SM 42:0;2O

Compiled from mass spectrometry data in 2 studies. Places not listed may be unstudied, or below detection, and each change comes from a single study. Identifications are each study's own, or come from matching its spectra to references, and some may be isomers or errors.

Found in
• HCT116 cells (Homo sapiens) — 1 study
• lung (Mus musculus) — 1 study

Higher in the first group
• outer layer of 3D spheroid vs 2D monolayer, in human HCT 116 colon carcinoma cells: 6.6-fold (n=4)